== Rattus norvegicus Mnda – Interferon activated gene 204 ==

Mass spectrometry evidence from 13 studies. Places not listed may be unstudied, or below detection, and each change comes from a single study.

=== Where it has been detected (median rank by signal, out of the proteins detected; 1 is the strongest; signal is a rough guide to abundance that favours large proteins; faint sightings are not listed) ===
- biotube graft; no. 360 of 1600 (1 study)
- cardiomyocyte-neuron co-culture; no. 550 of 2500 (1 study)
- NR8383 cells; no. 1200 of 6000 (1 study)
- atrial cardiomyocytes; no. 1900 of 4400 (1 study)
- cardiomyocytes; no. 2700 of 5500 (1 study)
- heart; no. 3600 of 6500 (2 studies, 2700 to 4500)
- lung; no. 4300 of 7600 (2 studies, 3500 to 5200)
- bone marrow mesenchymal stromal cells; no. 4500 of 7300 (1 study)

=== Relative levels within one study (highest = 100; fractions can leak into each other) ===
- tumor cell spheroids 100, microvascular fragment spheroids 50, angiotumoroids 42

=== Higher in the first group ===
- Tbx18 transduction vs GFP transduction — neonatal rat ventricular myocytes in culture — 2.3× (n=5)

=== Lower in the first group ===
- angiotumoroid (tumor cells plus microvascular fragments) vs tumor cell spheroid — angiotumoroids of primary rat breast tumor cells co-cultured with adipose-derived microvascular fragments in low-attachment culture vs spheroids of primary rat breast tumor cells grown in low-attachment culture — 2.2× (n=4)

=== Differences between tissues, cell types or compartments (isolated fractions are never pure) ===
- defect callus with scaffold vs contralateral bone, non-diabetic rats, 21 days — femoral bone tissue of rats — 1.7× higher (n=4)
- defect callus with scaffold vs contralateral bone, diabetic rats, 21 days — femoral bone tissue of rats — 1.4× higher (n=4)